== Homo sapiens ATG16L2, Protein Atg16l2 [Q8NAA4] ==

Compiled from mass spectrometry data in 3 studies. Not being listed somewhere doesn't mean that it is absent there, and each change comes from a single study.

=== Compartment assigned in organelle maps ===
  nucleus (UniProt gives cytoplasm and cytosol) — NCI-H1975 cells

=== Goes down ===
  iPSC 201B7 vs parental dermal fibroblasts — human induced pluripotent stem cells 201B7 vs human dermal fibroblasts HDF1388 in culture — quantified only in Fibroblasts (n=3)

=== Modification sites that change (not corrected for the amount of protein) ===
  S234 phosphorylation (Q8NAA4): 10% serum (10 min) vs untreated — human cardiac myocytes (HCM) in culture — 25-fold higher (n=4)
  S234 phosphorylation (Q8NAA4): 10% serum (10 min) vs untreated — human DLD-1 cells — 2.4-fold higher (n=4)